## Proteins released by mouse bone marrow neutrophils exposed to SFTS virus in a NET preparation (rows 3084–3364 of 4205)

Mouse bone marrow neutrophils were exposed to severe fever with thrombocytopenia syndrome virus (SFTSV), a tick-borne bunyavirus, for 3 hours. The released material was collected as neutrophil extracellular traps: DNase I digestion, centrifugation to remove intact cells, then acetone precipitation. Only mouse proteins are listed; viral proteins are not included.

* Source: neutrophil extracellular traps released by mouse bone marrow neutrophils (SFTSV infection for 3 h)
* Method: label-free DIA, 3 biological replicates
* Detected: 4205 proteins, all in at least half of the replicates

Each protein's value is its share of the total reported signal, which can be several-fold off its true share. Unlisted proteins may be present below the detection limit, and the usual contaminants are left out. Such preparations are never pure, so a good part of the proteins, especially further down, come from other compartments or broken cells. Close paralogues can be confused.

EMILIN-1 (Emilin1): 17 ppm, usual location: secreted and extracellular space; Diacylglycerol kinase zeta (Dgkz): 17 ppm, usual location: nucleus and cytoplasm; Poly(A) polymerase alpha (Papola): 17 ppm, usual location: nucleus; Conserved oligomeric Golgi complex subunit 5 (Cog5): 17 ppm, usual location: cytoplasm and cytosol; Nuclear RNA export factor 1 (Nxf1): 17 ppm, usual location: nucleus and nucleoplasm; Superkiller complex protein 2 (Skic2): 17 ppm, usual location: nucleus and cytoplasm; Casein kinase I isoform gamma-1 (Csnk1g1): 17 ppm, usual location: cytoplasm; Kinectin (Ktn1): 17 ppm, usual location: endoplasmic reticulum; L-xylulose reductase (Dcxr): 17 ppm, usual location: membrane and apical cell membrane; Cytosolic endo-beta-N-acetylglucosaminidase (Engase): 17 ppm, usual location: cytoplasm and cytosol; Glucocorticoid modulatory element-binding protein 2 (Gmeb2): 17 ppm, found in 2 of 3, usual location: nucleus and cytoplasm; Amyloid beta precursor like protein 2 (Aplp2): 17 ppm, usual location: cell membrane and nucleus; Mitochondrial import inner membrane translocase subunit Tim8 B (Timm8b): 17 ppm, usual location: mitochondrion; FERM domain-containing protein 8 (Frmd8): 17 ppm, usual location: cytoplasm and cytosol; Adipocyte plasma membrane-associated protein (Apmap): 17 ppm, usual location: membrane.
Regulator of G-protein signaling 10 (Rgs10): 17 ppm, usual location: cytoplasm and cytosol; Interferon-inducible double-stranded RNA-dependent protein kinase activator A (Prkra): 17 ppm, usual location: cytoplasm and perinuclear region; Protein unc-45 homolog A (Unc45a): 17 ppm, usual location: cytoplasm and perinuclear region; DDB1- and CUL4-associated factor 8 (Dcaf8): 17 ppm, usual location: nucleus and cytoplasm; Tubulin beta-1 chain (Tubb1): 17 ppm, usual location: cytoplasm and cytoskeleton; Probable RNA-binding protein EIF1AD (Eif1ad): 17 ppm, usual location: nucleus; Heme oxygenase 2 (Hmox2): 17 ppm, usual location: microsome membrane and endoplasmic reticulum; NAD-dependent protein deacetylase sirtuin-7 (Sirt7): 17 ppm, usual location: nucleus and nucleolus; COMM domain-containing protein 2 (Commd2): 17 ppm, usual location: cytoplasm; Ras GTPase-activating protein 3 (Rasa3): 17 ppm; Carnosine N-methyltransferase (Carnmt1): 17 ppm, usual location: cytoplasm and cytosol; ADP-ribosylation factor-binding protein GGA3 (Gga3): 17 ppm, usual location: Golgi and endosome membrane; CDC42 small effector protein 1 (Cdc42se1): 17 ppm, usual location: cytoplasm and cytoskeleton; PAX3- and PAX7-binding protein 1 (Paxbp1): 17 ppm, usual location: nucleus; RNA-binding motif, single-stranded-interacting protein 1 (Rbms1): 17 ppm, usual location: nucleus.
Trafficking protein particle complex 8 (Trappc8): 17 ppm; Collagen alpha-1(XII) chain (Col12a1): 17 ppm, usual location: secreted and extracellular space; Histone deacetylase complex subunit SAP30 (Sap30): 17 ppm, usual location: nucleus; Iduronate 2-sulfatase (Ids): 17 ppm, found in 2 of 3, usual location: lysosome; CCR4-NOT transcription complex subunit 10 (Cnot10): 17 ppm, usual location: cytoplasm and nucleus; Phosphatidylinositol 5-phosphate 4-kinase type-2 gamma (Pip4k2c): 17 ppm, usual location: endoplasmic reticulum and cytoplasm; Ras-related protein Rab-31 (Rab31): 17 ppm, usual location: early endosome and Golgi; Treacle protein (Tcof1): 17 ppm, usual location: nucleus and nucleolus; Xylosyltransferase 2 (Xylt2): 17 ppm, usual location: Golgi and secreted; Geranylgeranyl transferase type-1 subunit beta (Pggt1b): 17 ppm; Vacuolar protein sorting-associated protein 26C (Vps26c): 17 ppm, usual location: endosome; Nonsense-mediated mRNA decay factor SMG9 (Smg9): 16 ppm; Deoxycytidylate deaminase (Dctd): 16 ppm; Lysine-specific demethylase 3B (Kdm3b): 16 ppm, usual location: nucleus; Endophilin-B1 (Sh3glb1): 16 ppm, usual location: cytoplasm and Golgi.
RNA-binding protein FXR1 (Fxr1): 16 ppm, usual location: cytoplasm and cytoplasmic ribonucleoprotein granule; Trafficking protein particle complex subunit 12 (Trappc12): 16 ppm, usual location: endoplasmic reticulum and nucleus; Alpha-mannosidase 2 (Man2a1): 16 ppm, usual location: Golgi; RAS guanyl-releasing protein 4 (Rasgrp4): 16 ppm, usual location: cytoplasm and cell membrane; Nuclear distribution protein nudE homolog 1 (Nde1/Ndel1): 16 ppm, usual location: cytoplasm and cytoskeleton; TP53-binding protein 1 (Tp53bp1): 16 ppm, usual location: nucleus and chromosome; Dihydrolipoyllysine-residue acetyltransferase component of pyruvate dehydrogenase complex, mitochondrial (Dlat): 16 ppm, found in 2 of 3, usual location: mitochondrion; Runt-related transcription factor 1 (Runx1): 16 ppm, usual location: nucleus; Transcriptional repressor protein YY1 (Yy1): 16 ppm, usual location: nucleus and cytoplasm; Non-selective voltage-gated ion channel VDAC3 (Vdac3): 16 ppm, found in 2 of 3, usual location: mitochondrion and membrane; A-kinase anchor protein 8-like (Akap8l): 16 ppm, usual location: nucleus and pml body; Transmembrane protein 50B (Tmem50b): 16 ppm, usual location: endoplasmic reticulum and Golgi; Interferon-activable protein 211 (Ifi211): 16 ppm, usual location: nucleus; DDB1- and CUL4-associated factor 7 (Dcaf7): 16 ppm, found in 2 of 3, usual location: cytoplasm and nucleus; RAC-beta serine/threonine-protein kinase (Akt2): 16 ppm, usual location: cytoplasm and nucleus.
Dermatopontin (Dpt): 16 ppm, usual location: secreted and extracellular space; Membrane-associated progesterone receptor component 1 (Pgrmc1): 16 ppm, usual location: microsome membrane and endoplasmic reticulum; Isopentenyl-diphosphate Delta-isomerase 1 (Idi1): 16 ppm, usual location: peroxisome; Macrophage mannose receptor 1 (Mrc1): 16 ppm, usual location: endosome membrane and cell membrane; RNA binding motif protein 6 (Rbm6): 16 ppm; DnaJ homolog subfamily B member 1 (Dnajb1): 16 ppm, usual location: cytoplasm and nucleus; Dolichol-phosphate mannosyltransferase subunit 1 (Dpm1): 16 ppm, usual location: endoplasmic reticulum; Tight junction protein 1 (Tjp1): 16 ppm, usual location: cell membrane and cell junction; Glycerol kinase (Gk): 16 ppm, usual location: mitochondrion and nucleus; LanC-like protein 2 (Lancl2): 16 ppm, usual location: nucleus and cytoplasm; DNA polymerase alpha catalytic subunit (Pola1): 16 ppm, usual location: nucleus and cytoplasm; Serine/threonine-protein phosphatase 2A 56 kDa regulatory subunit epsilon isoform (Ppp2r5e): 16 ppm, usual location: cytoplasm; Cyclin-dependent kinase 7 (Cdk7): 16 ppm, usual location: nucleus and cytoplasm; Trans-1,2-dihydrobenzene-1,2-diol dehydrogenase (Dhdh): 16 ppm; Diacylglycerol kinase gamma (Dgkg): 16 ppm, usual location: membrane and cytoplasm.
TNF receptor-associated factor 6 (Traf6): 16 ppm, usual location: cytoplasm and cell cortex; Negative elongation factor B (Nelfb): 16 ppm, usual location: nucleus; DNA/RNA-binding protein KIN17 (Kin): 16 ppm, usual location: nucleus and cytoplasm; Protein phosphatase 1H (Ppm1h): 16 ppm, usual location: nucleus and cytoplasm; OTU domain-containing protein 4 (Otud4): 16 ppm, usual location: cytoplasm and nucleus; CD2 antigen cytoplasmic tail-binding protein 2 (Cd2bp2): 16 ppm, usual location: cytoplasm and nucleus; WD repeat domain phosphoinositide-interacting protein 3 (Wdr45b): 16 ppm, usual location: preautophagosomal structure and lysosome; Coiled-coil domain-containing protein 50 (Ccdc50): 16 ppm, usual location: cytoplasm; Dynein light chain Tctex-type 1 (Dynlt1): 16 ppm, usual location: Golgi and cytoplasm; Alpha-galactosidase A (Gla): 16 ppm, usual location: lysosome; Protein tyrosine phosphatase type IVA 1 (Ptp4a1): 16 ppm, usual location: cell membrane and early endosome; General transcription factor IIF subunit 2 (Gtf2f2): 16 ppm, usual location: nucleus; Beta-parvin (Parvb): 16 ppm, found in 2 of 3, usual location: cell junction and focal adhesion; Formin-binding protein 4 (Fnbp4): 16 ppm; A-kinase anchor protein 8 (Akap8): 16 ppm, usual location: nucleus and nucleolus.
Proteasome inhibitor PI31 subunit (Psmf1): 16 ppm, usual location: cytoplasm and endoplasmic reticulum; Pre-mRNA-splicing factor SYF1 (Xab2): 16 ppm, usual location: nucleus; 4'-phosphopantetheine phosphatase (Pank4): 16 ppm, usual location: cytoplasm; Phosphoinositide 3-kinase regulatory subunit 4 (Pik3r4): 16 ppm, usual location: late endosome and cytoplasmic vesicle; Latent-transforming growth factor beta-binding protein 1 (Ltbp1): 16 ppm, usual location: secreted and extracellular space; ATP-dependent 6-phosphofructokinase, muscle type (Pfkm): 16 ppm, usual location: cytoplasm and cell projection; 45 kDa calcium-binding protein (Sdf4): 16 ppm, usual location: Golgi; Platelet glycoprotein Ib alpha chain (Gp1ba): 16 ppm, usual location: membrane; Ras-related protein Rap-2b (Rap2b): 16 ppm, usual location: recycling endosome membrane; Epsilon-sarcoglycan (Sgce): 16 ppm, usual location: cell membrane and sarcolemma; Bifunctional coenzyme A synthase (Coasy): 16 ppm, usual location: cytoplasm and mitochondrion; E3 ubiquitin/ISG15 ligase TRIM25 (Trim25): 16 ppm, usual location: cytoplasm and stress granule; Stromal interaction molecule 1 (Stim1): 16 ppm, found in 2 of 3, usual location: cell membrane and endoplasmic reticulum; IQ motif and SEC7 domain-containing protein 1 (Iqsec1): 16 ppm, usual location: cytoplasm and nucleus; Carboxypeptidase A4 (Cpa4): 16 ppm, usual location: secreted.
General transcription factor 3C polypeptide 4 (Gtf3c4): 16 ppm, usual location: nucleus; Ran-binding protein 10 (Ranbp10): 16 ppm, usual location: cytoplasm and nucleus; Exocyst complex component 6 (Exoc6): 16 ppm, usual location: cytoplasm and perinuclear region; Pituitary tumor-transforming gene 1 protein-interacting protein (Pttg1ip): 16 ppm, usual location: cell membrane and cytoplasm; Exportin-6 (Xpo6): 16 ppm, usual location: nucleus and cytoplasm; Sperm-associated antigen 7 (Spag7): 16 ppm, usual location: nucleus; Syntaxin-8 (Stx8): 16 ppm, usual location: membrane; 3-hydroxyanthranilate 3,4-dioxygenase (Haao): 16 ppm, usual location: cytoplasm and cytosol; Protein-lysine N-trimethyltransferase SMYD5 (Smyd5): 16 ppm, usual location: cytoplasm; Alpha-N-acetylglucosaminidase (Naglu): 16 ppm; DNA-binding protein SATB1 (Satb1): 16 ppm, usual location: nucleus and pml body; StAR-related lipid transfer protein 7, mitochondrial (Stard7): 16 ppm, found in 2 of 3, usual location: mitochondrion; Trafficking protein particle complex subunit 2-like protein (Trappc2l): 16 ppm, usual location: cytoplasm and perinuclear region; Thioredoxin-like protein 4A (Txnl4a): 15 ppm, usual location: nucleus; Conserved oligomeric Golgi complex subunit 8 (Cog8): 15 ppm, usual location: Golgi.
N-alpha-acetyltransferase 16, NatA auxiliary subunit (Naa16): 15 ppm; Succinate--CoA ligase [GDP-forming] subunit beta, mitochondrial (Suclg2): 15 ppm, usual location: mitochondrion; Alpha- and gamma-adaptin-binding protein p34 (Aagab): 15 ppm, found in 2 of 3, usual location: cytoplasm and cytosol; Isovaleryl-CoA dehydrogenase, mitochondrial (Ivd): 15 ppm, usual location: mitochondrion; Protein DOP1B (Dop1b): 15 ppm, usual location: early endosome membrane and Golgi; NACHT, LRR and PYD domains-containing protein 3 (Nlrp3): 15 ppm, usual location: cytoplasm and cytosol; NPC intracellular cholesterol transporter 1 (Npc1): 15 ppm, usual location: late endosome membrane and lysosome; Inositol polyphosphate 5-phosphatase OCRL (Ocrl): 15 ppm, usual location: cytoplasmic vesicle and phagosome membrane; E3 ubiquitin-protein ligase RING2 (Rnf2): 15 ppm, usual location: nucleus and cytoplasm; Protein N-terminal glutamine amidohydrolase (Ntaq1): 15 ppm, usual location: cytoplasm and cytosol; Biogenesis of lysosome-related organelles complex 1 subunit 3 (Bloc1s3): 15 ppm, usual location: cytoplasm; TAF15 RNA polymerase II, TATA box binding protein (TBP)-associated factor (Taf15): 15 ppm; ADP-ribose pyrophosphatase, mitochondrial (Nudt9): 15 ppm, usual location: mitochondrion; Enhancer of filamentation 1 (Nedd9): 15 ppm, usual location: cytoplasm and cell cortex; E3 ubiquitin-protein ligase BRE1B (Rnf40): 15 ppm, usual location: nucleus.
N-acylneuraminate-9-phosphatase (Nanp): 15 ppm; Rab-like protein 6 (Rabl6): 15 ppm, usual location: nucleus and cytoplasm; Protein 4.1 (Epb41): 15 ppm, usual location: nucleus and cytoplasm; THO complex subunit 7 homolog (Thoc7): 15 ppm, usual location: cytoplasm and nucleus; U8 snoRNA-decapping enzyme (Nudt16): 15 ppm, usual location: nucleus and nucleolus; Dynactin subunit 6 (Dctn6): 15 ppm, found in 2 of 3, usual location: cytoplasm and cytoskeleton; C2 domain-containing protein 5 (C2cd5): 15 ppm, usual location: cytoplasmic vesicle membrane and cytoplasm; Prolyl 4-hydroxylase subunit alpha-1 (P4ha1): 15 ppm, usual location: endoplasmic reticulum; Interleukin-1 receptor-associated kinase-like 2 (Irak2): 15 ppm; A-kinase anchor protein 10, mitochondrial (Akap10): 15 ppm, usual location: mitochondrion and membrane; (E3-independent) E2 ubiquitin-conjugating enzyme UBE2O (Ube2o): 15 ppm, usual location: cytoplasm and nucleus; Carboxy-terminal domain RNA polymerase II polypeptide A small phosphatase 1 (Ctdsp1): 15 ppm, usual location: nucleus; Receptor-interacting serine/threonine-protein kinase 3 (Ripk3): 15 ppm, usual location: cytoplasm and cytosol; Histone acetyltransferase KAT8 (Kat8): 15 ppm, usual location: nucleus and chromosome; Golgin subfamily A member 3 (Golga3): 15 ppm, usual location: cytoplasm and Golgi.
Ferric-chelate reductase 1 (Frrs1): 15 ppm; Msx2-interacting protein (Spen): 15 ppm, usual location: nucleus; Zinc finger protein 512 (Znf512): 15 ppm, usual location: nucleus; DNA ligase 3 (Lig3): 15 ppm, usual location: nucleus; StAR-related lipid transfer protein 5 (Stard5): 15 ppm; Endoplasmic reticulum metallopeptidase 1 (Ermp1): 15 ppm, usual location: endoplasmic reticulum; FHF complex subunit HOOK-interacting protein 1B (Fhip1b): 15 ppm; Glutathione S-transferase Mu 4 (Gstm4): 15 ppm, usual location: cytoplasm; CAAX prenyl protease 1 homolog (Zmpste24): 15 ppm, usual location: endoplasmic reticulum and nucleus; Cytochrome b-c1 complex subunit 1, mitochondrial (Uqcrc1): 15 ppm, usual location: mitochondrion; Ral GTPase-activating protein subunit beta (Ralgapb): 15 ppm; Glucocorticoid modulatory element-binding protein 1 (Gmeb1): 15 ppm, usual location: nucleus and cytoplasm; Immunoglobulin kappa constant (Igkc): 15 ppm; Dynein axonemal assembly factor 10 (Dnaaf10): 15 ppm, found in 2 of 3, usual location: dynein axonemal particle; Vam6/Vps39-like protein (Vps39): 15 ppm, usual location: cytoplasm and lysosome.
Phytanoyl-CoA hydroxylase-interacting protein-like (Phyhipl): 15 ppm, found in 2 of 3; Rho-related GTP-binding protein RhoB (Rhob): 15 ppm, usual location: late endosome membrane and cell membrane; Cyclin-K (Ccnk): 15 ppm, usual location: nucleus; Protein FAM114A2 (Fam114a2): 15 ppm; START domain-containing protein 10 (Stard10): 15 ppm, found in 2 of 3, usual location: cell projection and cilium; Tumor necrosis factor receptor type 1-associated DEATH domain protein (Tradd): 15 ppm, usual location: nucleus and cytoplasm; Mediator of RNA polymerase II transcription subunit 23 (Med23): 15 ppm, usual location: nucleus; HCLS1-binding protein 3 (Hs1bp3): 15 ppm; Double-stranded RNA-binding protein Staufen homolog 1 (Stau1): 15 ppm, usual location: cytoplasm and rough endoplasmic reticulum; Phosphatidylinositol 4-kinase alpha (Pi4ka): 15 ppm, usual location: cytoplasm and cell membrane; Kinesin-like protein KIF13A (Kif13a): 15 ppm, usual location: Golgi and cytoplasm; Nuclear cap-binding protein subunit 3 (Ncbp3): 15 ppm, usual location: nucleus and cytoplasm; Lipopolysaccharide-responsive and beige-like anchor protein (Lrba): 14 ppm, usual location: cell membrane and endoplasmic reticulum; Ribosomal protein eL22-like 1 (Rpl22l1): 14 ppm; Probable ATP-dependent RNA helicase DDX47 (Ddx47): 14 ppm, usual location: nucleus and nucleolus.
Protein strawberry notch homolog 1 (Sbno1): 14 ppm, usual location: nucleus; Serine/threonine-protein kinase TBK1 (Tbk1): 14 ppm, usual location: cytoplasm; FMR1 autosomal homolog 2 (Fxr2): 14 ppm; Spindlin-1 (Spin1): 14 ppm, usual location: nucleus and cytoplasm; Maestro heat-like repeat-containing protein family member 1 (Mroh1): 14 ppm, usual location: lysosome; Erlin-1 (Erlin1): 14 ppm, usual location: endoplasmic reticulum; PDZ domain-containing protein GIPC1 (Gipc1): 14 ppm, usual location: cytoplasm and membrane; Trafficking protein particle complex subunit 11 (Trappc11): 14 ppm, usual location: Golgi; 3-hydroxyisobutyryl-CoA hydrolase, mitochondrial (Hibch): 14 ppm, usual location: mitochondrion; Tubulin beta-3 chain (Tubb3): 14 ppm, usual location: cytoplasm and cytoskeleton; Protein zyg-11 homolog B (Zyg11b): 14 ppm; Integrator complex subunit 13 (IntS13): 14 ppm, usual location: nucleus and cytoplasm; Prolyl 4-hydroxylase subunit alpha-2 (P4ha2): 14 ppm, usual location: endoplasmic reticulum; Phosphomevalonate kinase (Pmvk): 14 ppm, usual location: cytoplasm and cytosol; Mothers against decapentaplegic homolog 4 (Smad4): 14 ppm, usual location: cytoplasm and nucleus.
Optineurin (Optn): 14 ppm, usual location: cytoplasm and perinuclear region; Ras-related protein Rab-43 (Rab43): 14 ppm, found in 2 of 3, usual location: cytoplasmic vesicle and phagosome; Complex I assembly factor ACAD9, mitochondrial (Acad9): 14 ppm, usual location: mitochondrion; GRB10-interacting GYF protein 2 (Gigyf2): 14 ppm; Proline-, glutamic acid- and leucine-rich protein 1 (Pelp1): 14 ppm, usual location: nucleus and nucleolus; Zinc finger CCCH domain-containing protein 15 (Zc3h15): 14 ppm, usual location: cytoplasm and nucleus; Deubiquitinase OTUD6B (Otud6b): 14 ppm; Late secretory pathway protein AVL9 homolog (Avl9): 14 ppm, usual location: recycling endosome and membrane; Cytokine-like nuclear factor N-PAC (Glyr1): 14 ppm, usual location: nucleus and chromosome; N-alpha-acetyltransferase 35, NatC auxiliary subunit (Naa35): 14 ppm, usual location: cytoplasm; Phosphoribosyl pyrophosphate synthase-associated protein 1 (Prpsap1): 14 ppm; Activator of 90 kDa heat shock protein ATPase homolog 2 (Ahsa2): 14 ppm; Pro-cathepsin H (Ctsh): 14 ppm, usual location: lysosome; Glycosaminoglycan xylosylkinase (Fam20b): 14 ppm, usual location: Golgi; Neurofascin (Nfasc): 14 ppm, usual location: cell membrane.
Cytosolic iron-sulfur assembly component 2B (Ciao2b): 14 ppm, usual location: nucleus and cytoplasm; TBC1 domain family member 2B (Tbc1d2b): 14 ppm, usual location: early endosome; Alkaline phosphatase, tissue-nonspecific isozyme (Alpl): 14 ppm, usual location: cell membrane and extracellular vesicle membrane; Regulatory-associated protein of mTOR (Rptor): 14 ppm, usual location: cytoplasm and lysosome; DNA-directed RNA polymerase II subunit RPB9 (Polr2i): 14 ppm, usual location: nucleus and nucleolus; Uridine-cytidine kinase-like 1 (Uckl1): 14 ppm, usual location: cytoplasm and nucleus; Septin-6 (Septin6): 14 ppm, usual location: cytoplasm and cytoskeleton; Transcriptional repressor CTCF (Ctcf): 14 ppm, usual location: nucleus and nucleoplasm; Ubiquitin thioesterase OTUB2 (Otub2): 14 ppm; Protein-glucosylgalactosylhydroxylysine glucosidase (Pgghg): 14 ppm; Leucine-rich repeat-containing protein 17 (Lrrc17): 14 ppm, usual location: secreted and extracellular space; Histone deacetylase 3 (Hdac3): 14 ppm, usual location: nucleus and chromosome; Glutathione S-transferase Mu 6 (Gstm6): 14 ppm, usual location: cytoplasm; Rho GTPase-activating protein 18 (Arhgap18): 14 ppm, usual location: cytoplasm; Glycogen synthase kinase-3 alpha (Gsk3a): 14 ppm.
Bis(5'-adenosyl)-triphosphatase enpp4 (Enpp4): 14 ppm, usual location: cell membrane; E3 ubiquitin-protein ligase RMND5A (Rmnd5a): 14 ppm, usual location: nucleus and nucleoplasm; Succinate--CoA ligase [ADP/GDP-forming] subunit alpha, mitochondrial (Suclg1): 14 ppm, usual location: mitochondrion; Protein diaphanous homolog 2 (Diaph2): 14 ppm; Regulator of MON1-CCZ1 complex (Rmc1): 14 ppm, usual location: lysosome and late endosome membrane; Regulator of G-protein signaling 18 (Rgs18): 14 ppm, usual location: cytoplasm; Motile sperm domain-containing protein 2 (Mospd2): 14 ppm, usual location: endoplasmic reticulum; NCK-interacting protein with SH3 domain (Nckipsd): 14 ppm, found in 2 of 3, usual location: nucleus; RWD domain-containing protein 1 (Rwdd1): 13 ppm; RNA polymerase-associated protein CTR9 homolog (Ctr9): 13 ppm, usual location: nucleus; WASH complex subunit 3 (Washc3): 13 ppm, found in 2 of 3, usual location: early endosome; Fascin (Fscn1): 13 ppm, usual location: cytoplasm and cytosol; Transcription initiation factor TFIID subunit 5 (Taf5): 13 ppm, usual location: nucleus; Tapasin (Tapbp): 13 ppm, usual location: endoplasmic reticulum; Sorting nexin-17 (Snx17): 13 ppm, usual location: cytoplasm and early endosome.
Surfeit locus protein 6 (Surf6): 13 ppm, usual location: nucleus and nucleoplasm; Transportin-2 (Tnpo2): 13 ppm, usual location: cytoplasm and nucleus; Transformation/transcription domain-associated protein (Trrap): 13 ppm, usual location: nucleus; Protein phosphatase 1M (Ppm1m): 13 ppm, usual location: nucleus; CCR4-NOT transcription complex subunit 9 (Cnot9): 13 ppm, usual location: nucleus and cytoplasm; Membrane-bound acylglycerophosphatidylinositol O-acyltransferase MBOAT7 (Mboat7): 13 ppm, usual location: endoplasmic reticulum; Chromatin target of PRMT1 protein (Chtop): 13 ppm, usual location: nucleus and nucleolus; Zinc finger CCHC domain-containing protein 8 (Zcchc8): 13 ppm, usual location: nucleus and nucleoplasm; Phosphatidylinositol-3-phosphatase SAC1 (Sacm1l): 13 ppm, usual location: endoplasmic reticulum and Golgi; Baculoviral IAP repeat-containing protein 1b (Naip2): 13 ppm; NADH-cytochrome b5 reductase 3 (Cyb5r3): 13 ppm, usual location: endoplasmic reticulum and mitochondrion; Zinc finger MIZ domain-containing protein 1 (Zmiz1): 13 ppm, usual location: nucleus and nucleoplasm; Anaphase-promoting complex subunit 4 (Anapc4): 13 ppm, usual location: nucleus; Transmembrane p24 trafficking protein 7 (Tmed7): 13 ppm; E3 ubiquitin-protein ligase TRAF7 (Traf7): 13 ppm, usual location: cytoplasmic vesicle and cytoplasm.
Protein CASC3 (Casc3): 13 ppm, usual location: cytoplasm and perinuclear region; T-complex protein 11-like protein 2 (Tcp11l2): 13 ppm, usual location: cytoplasm and cytoskeleton; Protease, serine 34 (Prss34): 13 ppm; Replication protein A 14 kDa subunit (Rpa3): 13 ppm, usual location: nucleus; Sphingomyelin phosphodiesterase (Smpd1): 13 ppm, usual location: lysosome and lipid droplet; Ubiquitin carboxyl-terminal hydrolase MINDY-1 (Mindy1): 13 ppm; Thioredoxin-related transmembrane protein 4 (Tmx4): 13 ppm, found in 2 of 3, usual location: nucleus and endoplasmic reticulum; Arf-GAP with GTPase, ANK repeat and PH domain-containing protein 2 (Agap2): 13 ppm, found in 2 of 3, usual location: cytoplasm and nucleus; WD repeat domain phosphoinositide-interacting protein 1 (Wipi1): 13 ppm, usual location: Golgi and endosome; Zinc finger and BTB domain-containing protein 7B (Zbtb7b): 13 ppm, usual location: nucleus; Fibroblast growth factor receptor 1 (Fgfr1): 13 ppm, usual location: cell membrane and nucleus; Alpha-ketoglutarate-dependent dioxygenase alkB homolog 3 (Alkbh3): 13 ppm, usual location: nucleus and cytoplasm; Charged multivesicular body protein 7 (Chmp7): 13 ppm, usual location: cytoplasm and nucleus; Exportin-5 (Xpo5): 13 ppm, usual location: nucleus and cytoplasm; Phosphatase and actin regulator 4 (Phactr4): 13 ppm, usual location: cytoplasm and cell projection.
Integrator complex subunit 5 (Ints5): 13 ppm, usual location: nucleus and cytoplasm; Ankyrin repeat and BTB/POZ domain-containing protein 2 (Abtb2): 13 ppm; Inhibitor of nuclear factor kappa-B kinase subunit beta (Ikbkb): 13 ppm, usual location: cytoplasm and nucleus; Phosphorylated adapter RNA export protein (Phax): 13 ppm, usual location: nucleus and nucleoplasm; Hydroxymethylglutaryl-CoA lyase, mitochondrial (Hmgcl): 13 ppm, usual location: mitochondrion and peroxisome; WD repeat domain-containing protein 83 (Wdr83): 13 ppm, usual location: cytoplasm and lysosome; COMM domain-containing protein 9 (Commd9): 13 ppm, usual location: nucleus and cytoplasmic vesicle; Replication factor C subunit 1 (Rfc1): 13 ppm, usual location: nucleus; Interferon regulatory factor 9 (Irf9): 13 ppm, usual location: nucleus; Elongin-A (Eloa): 13 ppm, usual location: nucleus; Exosome complex component RRP41 (Exosc4): 13 ppm, usual location: cytoplasm and nucleus.